**Arabidopsis thaliana petC (Cytochrome b6-f complex iron-sulfur subunit, chloroplastic)**

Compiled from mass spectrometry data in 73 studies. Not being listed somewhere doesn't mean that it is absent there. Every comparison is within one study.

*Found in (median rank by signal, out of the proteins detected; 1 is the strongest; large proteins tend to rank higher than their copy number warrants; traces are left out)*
  shoot | rank 64 of 3700 (5 studies, 49 to 260)
  leaf | rank 72 of 2300 (16 studies, middle half 48 to 200)
  rosette | rank 90 of 2700 (4 studies, 67 to 180)
  whole plant | rank 180 of 4600 (5 studies, 7 to 2000)
  seedling | rank 220 of 3800 (20 studies, middle half 70 to 320)
  leaf epidermis | rank 290 of 3700 (1 study)
  seedling (Arabidopsis thaliana with Actinacidiphila cocklensis) | rank 250 of 2400 (1 study)
  seedling (Arabidopsis thaliana with Actinacidiphila bryophytorum) | rank 260 of 2400 (1 study)
  leaf epidermis (Arabidopsis thaliana with Fusarium graminearum) | rank 380 of 3600 (1 study)
  seed | rank 1500 of 7800 (1 study)
  dry seed | rank 950 of 2800 (1 study)
  mature pollen | rank 1500 of 3700 (1 study)
  root | rank 2100 of 5400 (2 studies, 1100 to 3200)
  cell suspension culture | rank 2400 of 4800 (1 study)

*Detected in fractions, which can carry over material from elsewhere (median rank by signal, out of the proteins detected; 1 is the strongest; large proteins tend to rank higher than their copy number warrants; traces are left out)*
  leaf, thylakoid BN-PAGE band 3 | rank 7 of 380 (1 study)
  chloroplasts | rank 24 of 2000 (2 studies, 23 to 25)
  leaf, thylakoid BN-PAGE band 2 | rank 12 of 440 (1 study)
  leaf, soluble fraction | rank 26 of 2000 (2 studies, 16 to 36)
  shoot, thylakoids | rank 34 of 2600 (1 study)
  leaf, thylakoid membranes | rank 42 of 1100 (3 studies, 20 to 42)
  leaf, thylakoid BN-PAGE band 1 | rank 29 of 460 (1 study)
  thylakoid, stroma lamellae | rank 80 of 410 (1 study)
  leaf, cell wall | rank 210 of 2300 (1 study)
  leaf, membranes | rank 200 of 2000 (2 studies, 17 to 390)
  leaf, chloroplasts | rank 170 of 1400 (1 study)
  root, plasma membrane | rank 520 of 4800 (1 study)
  leaf apoplast, apoplastic fluid | rank 530 of 1800 (1 study)
  leaf apoplast, apoplastic fluid (Arabidopsis thaliana with Albugo laibachii) | rank 590 of 2000 (1 study)
  seed, polysomes | rank 1600 of 6400 (1 study)
  seed, monosomes | rank 1700 of 5900 (1 study)

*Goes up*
  8 h high light vs normal light — leaves of 5-week-old Arabidopsis thaliana Col-0 plants — 1.6x (n=4)
  8 h white light vs 0 h (etiolated) — whole seedlings of Arabidopsis thaliana Col-0 grown 3 days in the dark — 1.7x (n=3)
  12 h white light vs 0 h (etiolated) — whole seedlings of Arabidopsis thaliana Col-0 grown 3 days in the dark — 2.2x (n=3)
  24 h white light vs 0 h (etiolated) — whole seedlings of Arabidopsis thaliana Col-0 grown 3 days in the dark — 6x (n=3)
  48 h white light vs 0 h (etiolated) — whole seedlings of Arabidopsis thaliana Col-0 grown 3 days in the dark — 8.8x (n=3); this study has 2 more such comparisons
  light-grown vs dark-grown — Arabidopsis thaliana cell suspension cultures — 6.9x (n=4)

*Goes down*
  iron deficiency vs control — rosette leaves of hydroponically grown Arabidopsis thaliana Col-0 plants — 4.3x (n=4)
  simultaneous copper and iron deficiency vs control — rosette leaves of hydroponically grown Arabidopsis thaliana Col-0 plants — 4.2x (n=4)
  amiNAA10 knockdown vs wild type — leaves of Arabidopsis thaliana — 1.8x (n=3)
  pNHP1 line vs wild type — leaves of 28-day-old Arabidopsis thaliana plants — 1.6x (n=3)
  pNHP2 line vs wild type — leaves of 28-day-old Arabidopsis thaliana plants — 1.5x (n=3)
  at2g04360-1/pfsc1-1 mutant vs wild type Col-0 — leaves of Arabidopsis thaliana plants — 3.1x (n=4)
  imbibed (48 h) vs after-ripened seeds, monosomal fraction — seeds of Arabidopsis thaliana accession Cvi-0 — 3.7x (n=3)
  Cvi-0 vs Col-0, imbibed seeds, polysomal fraction — seeds of Arabidopsis thaliana accession Cvi-0 vs seeds of Arabidopsis thaliana accession Col-0 — 2.5x (n=3)
  gun1-101 clpc1 double mutant (20 days) vs wild type (11 days) — seedlings of Arabidopsis thaliana Col-0 — 3x (n=3)
  bpg2-2 mutant vs wild type — 3-day-old Arabidopsis thaliana seedlings — 3.6x (n=3)
  heterozygous uS10c deletion vs wild type — 3-day-old Arabidopsis thaliana seedlings — 1.8x (n=3)
  bpg2 mutant with heterozygous uS10c deletion vs wild type — 3-day-old Arabidopsis thaliana seedlings — 8.7x (n=3)
  150 mM NaCl for 2 days vs untreated, in Col-0 — seedlings of Arabidopsis thaliana Col-0 — 4.6x (n=3)
  chs5 mutant vs Col-0 wild type, both mock-inoculated — axenic Arabidopsis thaliana seedlings grown in vitro for 24 days — 1.6x (n=3)
  lincomycin vs untreated, in Col-0 — 6-day-old Arabidopsis thaliana Col-0 seedlings — 40x (n=3)
  lincomycin vs untreated, in gun1-102 mutant — 6-day-old Arabidopsis thaliana gun1-102 mutant seedlings — 13x (n=3)
  var1-1 mutant vs wild type, under cold stress at 12 °C — whole Arabidopsis thaliana plants — 5.1x (n=3)
  proUBQ10::sfGFP-MfnG (OMY-producing) vs wild type — shoots of 14-day-old Arabidopsis thaliana seedlings grown on MS Gelzan plates — 2.1x (n=3)
  nitrogen starvation vs control with nitrogen — Arabidopsis thaliana Col-0 plants — 2.3x (n=4)
  carbon starvation vs control with carbon, in atg5 knockout — Arabidopsis thaliana plants — 3x (n=4)
  nitrogen starvation vs control with nitrogen, in atg5 knockout — Arabidopsis thaliana plants — 2.6x (n=4)
  carbon starvation vs control with carbon, in atg7 knockout — Arabidopsis thaliana plants — 2.6x (n=4); this study has 3 more such comparisons

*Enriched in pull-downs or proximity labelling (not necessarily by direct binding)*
  YFP-PAD4 pull-down vs YFP alone — GFP-trap pull-downs from rosette leaves of Arabidopsis thaliana 6 h after Pf0-1 avrRps4 infiltration — 2.3x (n=4)
  SAG101-YFP pull-down vs YFP alone — GFP-trap pull-downs from rosette leaves of Arabidopsis thaliana 6 h after Pf0-1 avrRps4 infiltration — 2.6x (n=4)
  SWP73A-YFP pull-down vs YFP-only control — anti-GFP pull-downs from three-week-old Arabidopsis thaliana plants — 2.9x (n=6)
  SWP73B-YFP pull-down vs YFP-only control — anti-GFP pull-downs from three-week-old Arabidopsis thaliana plants — 2.5x (n=6)